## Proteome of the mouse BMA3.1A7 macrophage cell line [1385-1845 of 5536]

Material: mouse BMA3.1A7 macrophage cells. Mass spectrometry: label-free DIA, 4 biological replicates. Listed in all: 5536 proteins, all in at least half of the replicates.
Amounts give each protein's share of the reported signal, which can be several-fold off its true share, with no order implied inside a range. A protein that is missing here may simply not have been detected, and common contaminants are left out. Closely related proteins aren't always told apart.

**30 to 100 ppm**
- Aladin (Aaas)
- AP2-associated protein kinase 1 (Aak1)
- Iron-sulfur clusters transporter ABCB7, mitochondrial (Abcb7)
- BRISC complex subunit Abraxas 2 (Abraxas2)
- Short/branched chain specific acyl-CoA dehydrogenase, mitochondrial (Acadsb)
- Cytoplasmic aconitate hydratase (Aco1)
- Alpha-actinin-1 (Actn1)
- Beta-centractin (Actr1b)
- Adhesion G protein-coupled receptor E1 (Adgre1)
- Adenosine kinase (Adk)
- Activity-dependent neuroprotector homeobox protein (Adnp)
- Mitochondrial inner membrane m-AAA protease component AFG3L2 (Afg3l2)
- Alkyldihydroxyacetonephosphate synthase, peroxisomal (Agps)
- Adenylate kinase 4, mitochondrial (Ak4)
- Aldehyde dehydrogenase family 16 member A1 (Aldh16a1)
- AP-1 complex subunit beta-1 (Ap1b1/Ap2b1)
- AP-1 complex subunit mu-1 (Ap1m1)
- AP-1 complex subunit sigma-1A (Ap1s1)
- AP-3 complex subunit sigma-1 (Ap3s1)
- Acylamino-acid-releasing enzyme (Apeh)
- Adipocyte plasma membrane-associated protein (Apmap)
- MICOS complex subunit Mic27 (Apool)
- ADP-ribosylation factor GTPase-activating protein 2 (Arfgap2)
- Rho GTPase-activating protein 45 (Arhgap45)
- ADP-ribosylation factor-like protein 3 (Arl3)
- cAMP-regulated phosphoprotein 19 (Arpp19)
- Argininosuccinate lyase (Asl)
- Ubiquitin-like modifier-activating enzyme ATG7 (Atg7)
- BRISC and BRCA1-A complex member 1 (Babam1)
- Tyrosine-protein kinase BAZ1B (Baz1b)
- B-cell receptor-associated protein 29 (Bcap29)
- Pre-mRNA-splicing factor SPF27 (Bcas2)
- Tyrosine-protein kinase BTK (Btk)
- Protein BUD31 homolog (Bud31)
- Calpain-2 catalytic subunit (Capn2)
- Caspase recruitment domain-containing protein 9 (Card9)
- Caspase-1 (Casp1)
- Caspase-8 (Casp8)
- E3 ubiquitin-protein ligase CBL (Cbl)
- Chromobox protein homolog 1 (Cbx1)
- Cell cycle and apoptosis regulator protein 2 (Ccar2)
- Coiled-coil domain-containing protein 43 (Ccdc43)
- PAT complex subunit CCDC47 (Ccdc47)
- Coiled-coil domain-containing protein 86 (Ccdc86)
- CD2 antigen cytoplasmic tail-binding protein 2 (Cd2bp2)
- Parafibromin (Cdc73)
- Cyclin-dependent kinase 18 (Cdk18)
- Charged multivesicular body protein 5 (Chmp5)
- Chromatin accessibility complex protein 1 (Chrac1)
- CDGSH iron-sulfur domain-containing protein 2 (Cisd2)
- Cytoskeleton-associated protein 5 (Ckap5)
- COX assembly mitochondrial protein 2 homolog (Cmc2)
- CCR4-NOT transcription complex subunit 1 (Cnot1)
- Coatomer subunit epsilon (Cope)
- COP9 signalosome complex subunit 2 (Cops2)
- COP9 signalosome complex subunit 5 (Cops5)
- COP9 signalosome complex subunit 7a (Cops7a)
- Coronin-1B (Coro1b)
- Copine-3 (Cpne3)
- Cleavage and polyadenylation specificity factor subunit 7 (Cpsf7)
- Cyclic AMP-responsive element-binding protein 1 (Creb1)
- C-terminal-binding protein 2 (Ctbp2)
- Cullin-1 (Cul1)
- Cullin-5 (Cul5)
- Pre-mRNA-splicing factor CWC22 homolog (Cwc22)
- NADH-cytochrome b5 reductase 1 (Cyb5r1)
- Cytoplasmic FMR1-interacting protein 1 (Cyfip1)
- Lanosterol 14-alpha demethylase (Cyp51a1)
- Leydig cell tumor 10 kDa protein homolog (D8Ertd738e)
- Dephospho-CoA kinase domain-containing protein (Dcakd)
- DCN1-like protein 5 (Dcun1d5)
- DDRGK domain-containing protein 1 (Ddrgk1)
- D-dopachrome decarboxylase (Ddt)
- ATP-dependent RNA helicase DDX24 (Ddx24)
- Probable ATP-dependent RNA helicase DDX52 (Ddx52)
- Probable ATP-dependent RNA helicase DDX56 (Ddx56)
- Diacylglycerol kinase zeta (Dgkz)
- Dimethyladenosine transferase (Dimt1)
- DnaJ homolog subfamily B member 1 (Dnajb1)
- DnaJ homolog subfamily C member 3 (Dnajc3)
- Dynamin-1-like protein (Dnm1l)
- Dynamin-2 (Dnm2)
- 5-hydroxymethyl-dUMP N-hydrolase (Dnph1)
- Dipeptidyl peptidase 2 (Dpp7)
- Developmentally-regulated GTP-binding protein 2 (Drg2)
- Destrin (Dstn)
- Enoyl-CoA hydratase, mitochondrial (Echs1)
- Enoyl-CoA delta isomerase 1, mitochondrial (Eci1)
- Enhancer of mRNA-decapping protein 4 (Edc4)
- Polycomb protein EED (Eed)
- Elongation factor-like GTPase 1 (Efl1)
- Eukaryotic translation initiation factor 1 (Eif1)
- Translation initiation factor eIF2B subunit delta (Eif2b4)
- Eukaryotic translation initiation factor 3 subunit M (Eif3m)
- ETS-related transcription factor Elf-1 (Elf1)
- Elongin-A (Eloa)
- Elongator complex protein 1 (Elp1)
- Elongator complex protein 3 (Elp3)
- ER membrane protein complex subunit 2 (Emc2)
- Endoplasmic reticulum membrane protein complex subunit 7 (Emc7)
- ER membrane protein complex subunit 8 (Emc8)
- Emerin (Emd)
- Beta-enolase (Eno3)
- Band 4.1-like protein 2 (Epb41l2)
- Epiplakin (Eppk1/Plec)
- Endoplasmic reticulum aminopeptidase 1 (Erap1)
- Endoplasmic reticulum-Golgi intermediate compartment protein 1 (Ergic1)
- ERO1-like protein alpha (Ero1a)
- Persulfide dioxygenase ETHE1, mitochondrial (Ethe1)
- Exosome complex component 10 (Exosc10)
- Exosome complex component MTR3 (Exosc6)
- Constitutive coactivator of PPAR-gamma-like protein 1 (FAM120A)
- Protein FAM210A (Fam210a)
- Protein FAM50A (Fam50a)
- Low affinity immunoglobulin gamma Fc region receptor II (Fcgr2)
- Pre-mRNA 3'-end-processing factor FIP1 (Fip1l1)
- Mitochondrial fission 1 protein (Fis1)
- Peptidyl-prolyl cis-trans isomerase FKBP11 (Fkbp11)
- Protein flightless-1 homolog (Flii)
- Filamin-A (Flna)
- Fragile X messenger ribonucleoprotein 1 (Fmr1)
- Lysosomal alpha-glucosidase (Gaa)
- N-acetylgalactosamine kinase (Galk2)
- GTPase-activating protein and VPS9 domain-containing protein 1 (Gapvd1)
- Lysosomal acid glucosylceramidase (Gba1)
- GRIP and coiled-coil domain-containing protein 1 (Gcc1)
- Glutamate--cysteine ligase catalytic subunit (Gclc)
- Elongation factor G, mitochondrial (Gfm1)
- GRB10-interacting GYF protein 2 (Gigyf2)
- Glyoxalase domain-containing protein 4 (Glod4)
- Glutaredoxin-1 (Glrx)
- Glia maturation factor beta (Gmfb)
- Guanine nucleotide-binding protein G(i) subunit alpha-2 (Gnai2)
- Guanine nucleotide-binding protein G(I)/G(S)/G(T) subunit beta-2 (Gnb2)
- Nucleolar GTP-binding protein 2 (Gnl2)
- Gephyrin (Gphn)
- Transmembrane glycoprotein NMB (Gpnmb)
- COP9 signalosome complex subunit 1 (Gps1)
- Glyoxylate reductase/hydroxypyruvate reductase (Grhpr)
- Glutamate-rich WD repeat-containing protein 1 (Grwd1)
- Gasdermin-D (Gsdmd)
- GTP-binding protein 1 (Gtpbp1)
- H-2 class I histocompatibility antigen, L-D alpha chain (H2-L/H2-D1)
- Histone acetyltransferase type B catalytic subunit (Hat1)
- Histone deacetylase 1 (Hdac1)
- HEAT repeat-containing protein 3 (Heatr3)
- Beta-hexosaminidase subunit alpha (Hexa)
- Protein HEXIM1 (Hexim1)
- 3-hydroxyisobutyrate dehydrogenase, mitochondrial (Hibadh)
- Adenosine 5'-monophosphoramidase HINT2 (Hint2)
- HIRA-interacting protein 3 (Hirip3)
- Hexokinase-1 (Hk1)
- Heme oxygenase 2 (Hmox2)
- Heterogeneous nuclear ribonucleoprotein L-like (Hnrnpll)
- Isoamyl acetate-hydrolyzing esterase 1 homolog (Iah1)
- Isoleucine--tRNA ligase, mitochondrial (Iars2)
- Interferon-related developmental regulator 1 (Ifrd1)
- Immunoglobulin-binding protein 1 (Igbp1)
- Interleukin enhancer-binding factor 2 (Ilf2)
- Integrin-linked kinase-associated serine/threonine phosphatase 2C (Ilkap)
- Inositol monophosphatase 2 (Impa2)
- Isochorismatase domain-containing protein 1 (Isoc1)
- IST1 homolog (Ist1)
- Integrin alpha-6 (Itga6)
- Inosine triphosphate pyrophosphatase (Itpa)
- Protein IWS1 homolog (Iws1)
- Transcription factor Jun (Jun)
- Voltage-gated potassium channel subunit beta-2 (Kcnab2)
- Kinesin-like protein KIF2A (Kif2a)
- Kinesin heavy chain isoform 5C (Kif5c/Kif5a/Kif5b)
- Kelch domain-containing protein 4 (Klhdc4)
- Importin subunit alpha-5 (Kpna1)
- KRR1 small subunit processome component homolog (Krr1)
- Endoribonuclease LACTB2 (Lactb2)
- EKC/KEOPS complex subunit Lage3 (Lage3)
- Ragulator complex protein LAMTOR1 (Lamtor1)
- La-related protein 1 (Larp1)
- Legumain (Lgmn)
- LIM domain-containing protein 2 (Limd2)
- Protein lin-7 homolog C (Lin7c)
- Protein LLP homolog (Llph)
- Lamin-B2 (Lmnb2)
- Leucyl-cystinyl aminopeptidase (Lnpep)
- Endoplasmic reticulum junction formation protein lunapark (Lnpk)
- Alpha-2-macroglobulin receptor-associated protein (Lrpap1)
- Leucine-rich repeat-containing protein 40 (Lrrc40)
- Leucine-rich repeat-containing protein 47 (Lrrc47)
- Large subunit GTPase 1 homolog (Lsg1)
- Protein LSM12 (Lsm12)
- Protein LSM14 homolog A (Lsm14a)
- Leukotriene A-4 hydrolase (Lta4h)
- Putative RNA-binding protein Luc7-like 2 (Luc7l2)
- Protein LZIC (Lzic)
- Mitotic spindle assembly checkpoint protein MAD2A (Mad2l1)
- Dolichyl-diphosphooligosaccharide--protein glycosyltransferase subunit MAGT1 (Magt1)
- Microtubule-associated protein 1S (Map1s)
- Myristoylated alanine-rich C-kinase substrate (Marcks)
- Methionine adenosyltransferase 2 subunit beta (Mat2b)
- Mitochondrial antiviral-signaling protein (Mavs)
- Methyl-CpG-binding domain protein 3 (Mbd3)
- NADP-dependent malic enzyme (Me1)
- Enoyl-[acyl-carrier-protein] reductase, mitochondrial (Mecr)
- LRP chaperone MESD (Mesd)
- Methionine aminopeptidase 1 (Metap1)
- Methionine aminopeptidase 2 (Metap2)
- Transport and Golgi organization protein 1 homolog (Mia3)
- Protein MIX23 (Mix23)
- Matrix metalloproteinase-9 (Mmp9)
- Methylmalonyl-CoA mutase, mitochondrial (Mmut)
- Myeloid cell nuclear differentiation antigen-like protein (Mndal)
- Putative helicase MOV-10 (Mov10)
- Large ribosomal subunit protein uL13m (Mrpl13)
- Large ribosomal subunit protein uL15m (Mrpl15)
- Large ribosomal subunit protein uL23m (Mrpl23)
- Large ribosomal subunit protein uL24m (Mrpl24)
- Large ribosomal subunit protein mL43 (Mrpl43)
- Large ribosomal subunit protein mL62 (Mrpl58)
- Small ribosomal subunit protein uS14m (Mrps14)
- Small ribosomal subunit protein mS22 (Mrps22)
- Small ribosomal subunit protein mS27 (Mrps27)
- Small ribosomal subunit protein bS6m (Mrps6)
- Protein misato homolog 1 (Msto1)
- Metastasis-associated protein MTA1 (Mta1)
- ATP synthase F(0) complex subunit 8 (Mtatp8)
- c-Myc-binding protein (Mycbp)
- Unconventional myosin-Ic (Myo1c)
- Unconventional myosin-Ig (Myo1g)
- N-alpha-acetyltransferase 10 (Naa10)
- Condensin complex subunit 1 (Ncapd2)
- Neutrophil cytosol factor 4 (Ncf4)
- Nck-associated protein 1-like (Nckap1l)
- NADH dehydrogenase [ubiquinone] 1 alpha subcomplex assembly factor 2 (Ndufaf2)
- NADH dehydrogenase [ubiquinone] 1 beta subcomplex subunit 10 (Ndufb10)
- NADH dehydrogenase [ubiquinone] 1 beta subcomplex subunit 3 (Ndufb3)
- NADH dehydrogenase [ubiquinone] flavoprotein 1, mitochondrial (Ndufv1)
- Adaptin ear-binding coat-associated protein 1 (Necap1)
- Nuclear factor of activated T-cells, cytoplasmic 2 (Nfatc2)
- Neuroguidin (Ngdn)
- Protein Niban 2 (Niban2)
- NIF3-like protein 1 (Nif3l1)
- Protein NipSnap homolog 1 (Nipsnap1)
- NAD(P) transhydrogenase, mitochondrial (Nnt)
- Nucleolar complex protein 2 homolog (Noc2l)
- Nucleolar complex protein 4 homolog (Noc4l)
- Nucleolar protein 10 (Nol10)
- Nucleolar protein 11 (Nol11)
- Nucleolar protein 6 (Nol6)
- U3 small nucleolar RNA-associated protein NOL7 (Nol7)
- Ribosome biogenesis protein NOP53 (Nop53)
- NPC intracellular cholesterol transporter 2 (Npc2)
- Probable aminopeptidase NPEPL1 (Npepl1)
- Puromycin-sensitive aminopeptidase (Npepps)
- Nardilysin (Nrdc)
- Sterol-4-alpha-carboxylate 3-dehydrogenase, decarboxylating (Nsdhl)
- NEDD8 ultimate buster 1 (Nub1)
- Cytosolic Fe-S cluster assembly factor NUBP2 (Nubp2)
- FMR1-interacting protein NUFIP2 (Nufip2)
- Nuclear pore complex protein Nup107 (Nup107)
- Nucleoporin NUP35 (Nup35)
- Nuclear pore complex protein Nup54 (Nup54)
- Nuclear pore glycoprotein p62 (Nup62)
- Nuclear pore complex protein Nup88 (Nup88)
- Oxysterol-binding protein-related protein 8 (Osbpl8)
- Ubiquitin thioesterase OTUB1 (Otub1)
- OTU domain-containing protein 4 (Otud4)
- Mitochondrial inner membrane protein OXA1L (Oxa1l)
- Platelet-activating factor acetylhydrolase IB subunit beta (Pafah1b1)
- Serine/threonine-protein kinase PAK 3 (Pak3/Pak2)
- Protein mono-ADP-ribosyltransferase PARP3 (Parp3)
- Protein PBDC1 (Pbdc1)
- Protein-L-isoaspartate(D-aspartate) O-methyltransferase (Pcmt1)
- Ethanolamine-phosphate cytidylyltransferase (Pcyt2)
- Programmed cell death protein 10 (Pdcd10)
- Sister chromatid cohesion protein PDS5 homolog B (Pds5b)
- Pyridoxal-dependent decarboxylase domain-containing protein 1 (Pdxdc1)
- Proline-, glutamic acid- and leucine-rich protein 1 (Pelp1)
- Peroxisomal membrane protein PEX14 (Pex14)
- Prefoldin subunit 1 (Pfdn1)
- Prefoldin subunit 5 (Pfdn5)
- Glycerol-3-phosphate phosphatase (Pgp)
- Membrane-associated progesterone receptor component 2 (Pgrmc2)
- Phosphatidylinositol-binding clathrin assembly protein (Picalm)
- GPI-anchor transamidase component PIGS (Pigs)
- Phosphoinositide 3-kinase adapter protein 1 (Pik3ap1)
- Phospholipase A-2-activating protein (Plaa)
- Pleckstrin homology domain-containing family O member 2 (Plekho2)
- Pleiotropic regulator 1 (Plrg1)
- Plexin-B2 (Plxnb2)
- Mitochondrial-processing peptidase subunit beta (Pmpcb)
- Phosphomevalonate kinase (Pmvk)
- RNA-binding protein PNO1 (Pno1)
- Polyribonucleotide nucleotidyltransferase 1, mitochondrial (Pnpt1)
- GDP-fucose protein O-fucosyltransferase 1 (Pofut1)
- DNA polymerase alpha subunit B (Pola2)
- DNA polymerase delta catalytic subunit (Pold1)
- DNA polymerase delta subunit 2 (Pold2)
- Polymerase delta-interacting protein 3 (Poldip3)
- DNA-directed RNA polymerases I and III subunit RPAC1 (Polr1c)
- DNA-directed RNA polymerase II subunit RPB1 (Polr2a)
- DNA-directed RNA polymerase II subunit RPB2 (Polr2b)
- DNA-directed RNA polymerases I, II, and III subunit RPABC2 (Polr2f)
- Serum paraoxonase/lactonase 3 (Pon3)
- Peptidyl-prolyl cis-trans isomerase H (Ppih)
- Protein phosphatase 1 regulatory subunit 12A (Ppp1r12a)
- Serine/threonine-protein phosphatase 2A catalytic subunit beta isoform (Ppp2cb/Ppp2ca)
- Protein phosphatase 3 catalytic subunit alpha (Ppp3ca)
- Serine/threonine-protein phosphatase 4 catalytic subunit (Ppp4c)
- Serine/threonine-protein phosphatase 4 regulatory subunit 1 (Ppp4r1)
- Serine/threonine-protein phosphatase 4 regulatory subunit 2 (Ppp4r2)
- Serine/threonine-protein phosphatase 6 regulatory subunit 1 (Ppp6r1)
- Guanine nucleotide-exchange factor SEC12 (Preb)
- Pre-mRNA-splicing factor 38A (Prpf38a)
- U4/U6 small nuclear ribonucleoprotein Prp4 (Prpf4)
- Protein PRRC1 (Prrc1)
- Proteasome subunit beta type-8 (Psmb8)
- 26S proteasome non-ATPase regulatory subunit 7 (Psmd7)
- Paraspeckle component 1 (Pspc1)
- Small ribosomal subunit protein mS39 (Ptcd3)
- Prostaglandin reductase 1 (Ptgr1)
- Prostaglandin G/H synthase 1 (Ptgs1)
- Protein-tyrosine kinase 2-beta (Ptk2b)
- Serine/threonine-protein phosphatase 2A activator (Ptpa)
- Tyrosine-protein phosphatase non-receptor type 18 (Ptpn18)
- Tyrosine-protein phosphatase non-receptor type 7 (Ptpn7)
- Peptidyl-tRNA hydrolase 2, mitochondrial (Ptrh2)
- Pumilio homolog 1 (Pum1)
- Pumilio homolog 3 (Pum3)
- Transcriptional activator protein Pur-alpha (Pura)
- Transcriptional regulator protein Pur-beta (Purb)
- Periodic tryptophan protein 1 homolog (Pwp1)
- Partner of Y14 and mago (Pym1)
- Uncharacterized protein C11orf98 homolog (Q9D937)
- KH domain-containing RNA-binding protein QKI (Qki)
- Ras-related protein Rab-2A (Rab2a/Rab2b)
- Ras-related protein Rab-5B (Rab5b)
- Double-strand-break repair protein rad21 homolog (Rad21)
- Ras-related protein Ral-B (Ralb)
- E3 SUMO-protein ligase RanBP2 (Ranbp2)
- Ras-related protein Rap-2b (Rap2b/Rap2a/Rap2c)
- Splicing factor 45 (Rbm17)
- RNA-binding protein 28 (Rbm28)
- RNA-binding protein 42 (Rbm42)
- RNA-binding protein 7 (Rbm7)
- Receptor expression-enhancing protein 5 (Reep5)
- N-acylglucosamine 2-epimerase (Renbp)
- Replication factor C subunit 2 (Rfc2)
- Replication factor C subunit 4 (Rfc4)
- Replication factor C subunit 5 (Rfc5)
- E3 ubiquitin-protein ligase RNF114 (Rnf114)
- E3 ubiquitin-protein ligase RNF213 (Rnf213)
- Replication protein A 70 kDa DNA-binding subunit (Rpa1)
- RNA polymerase II-associated protein 3 (Rpap3)
- Ribose-5-phosphate isomerase (Rpia)
- Large ribosomal subunit protein eL37 (Rpl37)
- Active regulator of SIRT1 (Rps19bp1)
- Ribosomal protein S6 kinase alpha-1 (Rps6ka1)
- Ribosomal protein S6 kinase alpha-3 (Rps6ka3)
- RRP15-like protein (Rrp15)
- Ribosomal RNA processing protein 1 homolog B (Rrp1b)
- Ribosomal RNA-processing protein 8 (Rrp8)
- Reticulon-3 (Rtn3)
- RWD domain-containing protein 4 (Rwdd4)
- Protein S100-A13 (S100a13)
- Sorting and assembly machinery component 50 homolog (Samm50)
- U4/U6.U5 tri-snRNP-associated protein 1 (Sart1)
- Spliceosome associated factor 3, U4/U6 recycling protein (Sart3)
- Ribosome maturation protein SBDS (Sbds)
- Secretory carrier-associated membrane protein 2 (Scamp2)
- Stearoyl-CoA desaturase 2 (Scd2/Scd1)
- Sec1 family domain-containing protein 1 (Scfd1)
- Methanethiol oxidase (Selenbp1)
- Sentrin-specific protease 3 (Senp3)
- Septin-11 (Septin11)
- Septin-6 (Septin6)
- Small EDRK-rich factor 2 (Serf2)
- Sphingosine-1-phosphate lyase 1 (Sgpl1)
- Paired amphipathic helix protein Sin3a (Sin3a)
- Signal-induced proliferation-associated protein 1 (Sipa1)
- Superkiller complex protein 8 (Skic8)
- Mitochondrial glutamate carrier 1 (Slc25a22)
- Sodium- and chloride-dependent taurine transporter (Slc6a6)
- SWI/SNF-related matrix-associated actin-dependent regulator of chromatin subfamily A member 4 (Smarca4)
- SWI/SNF-related matrix-associated actin-dependent regulator of chromatin subfamily D member 2 (Smarcd2)
- Acid sphingomyelinase-like phosphodiesterase 3b (Smpdl3b)
- WD40 repeat-containing protein SMU1 (Smu1)
- Protein-lysine N-trimethyltransferase SMYD5 (Smyd5)
- Sorting nexin-18 (Snx18)
- Sorting nexin-27 (Snx27)
- 28S rRNA (uridine-N(3))-methyltransferase (Spout1)
- Osteopontin (Spp1)
- Protein sprouty homolog 4 (Spry4)
- Signal recognition particle 14 kDa protein (Srp14)
- Signal recognition particle receptor subunit alpha (Srpra)
- Signal recognition particle receptor subunit beta (Srprb)
- Serine/threonine-protein kinase 10 (Stk10)
- Dolichyl-diphosphooligosaccharide--protein glycosyltransferase subunit STT3B (Stt3b)
- E3 ubiquitin-protein ligase CHIP (Stub1)
- Syntaxin-7 (Stx7)
- Syntaxin-binding protein 2 (Stxbp2)
- Switch-associated protein 70 (Swap70)
- Symplekin (Sympk)
- Threonine--tRNA ligase, mitochondrial (Tars2)
- TBC1 domain family member 15 (Tbc1d15)
- TBC1 domain family member 5 (Tbc1d5)
- THO complex subunit 1 (Thoc1)
- Mitochondrial import inner membrane translocase subunit Tim10 (Timm10)
- Mitochondrial import inner membrane translocase subunit Tim13 (Timm13)
- Transmembrane 9 superfamily member 3 (Tm9sf3)
- Transmembrane 9 superfamily member 4 (Tm9sf4)
- Translation machinery-associated protein 7 (Tma7)
- Transmembrane emp24 domain-containing protein 4 (Tmed4)
- Transmembrane protein 43 (Tmem43)
- Protein disulfide-isomerase TMX3 (Tmx3)
- Transportin-3 (Tnpo3)
- Mitochondrial import receptor subunit TOM22 homolog (Tomm22)
- Mitochondrial import receptor subunit TOM40 homolog (Tomm40)
- Tumor protein D52 (Tpd52)
- Tumor protein D54 (Tpd52l2)
- Trafficking protein particle complex subunit 3 (Trappc3)
- Multifunctional methyltransferase subunit TRM112-like protein (Trmt112)
- tRNA (uracil-5-)-methyltransferase homolog A (Trmt2a)
- CCA tRNA nucleotidyltransferase 1, mitochondrial (Trnt1)
- Elongation factor Ts, mitochondrial (Tsfm)
- Translin (Tsn)
- Translin-associated protein X (Tsnax)
- Tubulin--tyrosine ligase-like protein 12 (Ttll12)
- Titin (Ttn)
- Tubulin gamma-1 chain (Tubg1)
- Thioredoxin domain-containing protein 5 (Txndc5)
- Ubiquitin-conjugating enzyme E2 variant 2 (Ube2v2)
- Ubiquitin-conjugating enzyme E2 Z (Ube2z)
- Ubiquitin conjugation factor E4 B (Ube4b)
- Ubiquitin domain-containing protein UBFD1 (Ubfd1)
- Ubiquitin-like protein 4A (Ubl4a)
- Ubiquitin-like protein 5 (Ubl5)
- Ubiquitin-fold modifier-conjugating enzyme 1 (Ufc1)
- UTP--glucose-1-phosphate uridylyltransferase (Ugp2)
- UDP-glucuronosyltransferase 1A7 (Ugt1a7)
- Ubiquinol-cytochrome c reductase complex assembly factor 2 (Uqcc2)
- Cytochrome b-c1 complex subunit 7 (Uqcrb)
- General vesicular transport factor p115 (Uso1)
- Probable U3 small nucleolar RNA-associated protein 11 (Utp11)
- U3 small nucleolar RNA-associated protein 4 homolog (Utp4)
- Vesicle-associated membrane protein 3 (Vamp3/Vamp2)
- Prefoldin subunit 3 (Vbp1)
- Non-selective voltage-gated ion channel VDAC1 (Vdac1)
- Vacuolar protein sorting-associated protein VTA1 homolog (Vta1)
- von Willebrand factor A domain-containing protein 5A (Vwa5a)
- Actin nucleation-promoting factor WAS (Was)
- WW domain-binding protein 2 (Wbp2)
- WD repeat-containing protein 3 (Wdr3)
- Methylosome protein WDR77 (Wdr77)
- Pre-mRNA-splicing factor SYF1 (Xab2)
- Exportin-5 (Xpo5)
- DNA repair protein XRCC1 (Xrcc1)
- ATP-dependent zinc metalloprotease YME1L1 (Yme1l1)
- YTH domain-containing family protein 2 (Ythdf2)
- Transcriptional repressor protein YY1 (Yy1)
- Zinc finger CCCH domain-containing protein 11A (Zc3h11a)
- Zinc finger Ran-binding domain-containing protein 2 (Zranb2)
- Zyxin (Zyx)